# HMGB1, High mobility group protein B1 in Bos taurus [P10103]

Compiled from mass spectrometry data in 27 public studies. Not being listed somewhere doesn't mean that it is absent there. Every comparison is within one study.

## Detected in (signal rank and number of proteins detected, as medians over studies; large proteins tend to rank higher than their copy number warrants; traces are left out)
- rumen wall  rank 20 of 560 (1 study)
- testis  rank 110 of 4400 (1 study)
- vitreous humor  rank 58 of 1200 (1 study)
- anterior pituitary  rank 110 of 3800 (1 study)
- soft palate epithelial cells (Bos taurus with Foot-and-mouth disease virus)  rank 91 of 2400 (1 study)
- cumulus cells  rank 100 of 2100 (1 study)
- myoblasts  rank 160 of 4800 (1 study)
- peripheral blood lymphocytes  rank 140 of 1900 (1 study)
- corpus luteum  rank 160 of 1700 (1 study)
- granulosa cells  rank 260 of 4100 (1 study)
- rumen epithelium  rank 340 of 3000 (1 study)
- milk somatic cells  rank 290 of 1500 (1 study)
- submandibular gland  rank 440 of 3100 (1 study)
- kidney  rank 610 of 5200 (1 study)
- endometrial epithelial cells  rank 370 of 1700 (1 study)
- arcuate nucleus  rank 610 of 4300 (1 study)
- oocytes  rank 230 of 560 (1 study)
- liver  rank 290 of 720 (1 study)
- MDBK cells  rank 660 of 3100 (1 study)
- MDBK cells (Bos taurus with Caprine alphaherpesvirus 1)  rank 660 of 3100 (1 study)
- longissimus thoracis muscle  rank 390 of 600 (1 study)
- cerebral cortex  rank 580 of 1200 (1 study)
- blastocyst  rank 810 of 2200 (2 studies, 270 to 1400)

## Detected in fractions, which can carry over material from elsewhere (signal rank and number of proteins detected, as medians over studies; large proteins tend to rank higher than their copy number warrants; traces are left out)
- vitreous humor, extracellular vesicles  rank 100 of 970 (1 study)
- endometrium, decellularized extracellular matrix  rank 210 of 1900 (1 study)
- ovarian medulla, decellularized extracellular matrix  rank 260 of 2200 (1 study)
- fetal bovine serum, small extracellular vesicles  rank 200 of 800 (1 study)
- oviduct, decellularized extracellular matrix  rank 440 of 2500 (1 study)
- ovarian cortex, decellularized extracellular matrix  rank 400 of 1900 (1 study)
- rod outer segments, membranes  rank 510 of 2900 (1 study)

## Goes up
- culture medium of knee articular cartilage explants from 1-2-week-old calves; TNFα/IL-6/sIL-6R cytokines vs untreated: 1.7× (n=3)
- culture medium of knee articular cartilage explants from 1-2-week-old calves; mechanical injury vs uninjured: 1.5× (n=3)
- culture medium of knee articular cartilage explants from 1-2-week-old calves; injury plus cytokines vs untreated: 3.5× (n=3)
- culture medium of knee articular cartilage explants from 1-2-week-old calves; dexamethasone vs untreated: 1.6× (n=3)
- pools of 4 in vivo-developed embryos from Holstein donor cows; blastocyst vs 8-12 cell stage: quantified only in blastocyst (n=4)

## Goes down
- corpus luteum of German Fleckvieh dairy cows; pregnancy month >7 vs month 1-2: 2.1× (n=8)
- primary bovine myoblast lines derived from skeletal muscle and expanded in culture; conventional differentiation medium vs undifferentiated myoblasts in myoblast medium: 1.9× (n=2)
- peripheral blood lymphocytes of cows whose calves had bovine neonatal pancytopenia (immune deviant phenotype); pokeweed mitogen (48 h) vs unstimulated, in BNP immune deviant cows: 2.3× (n=2)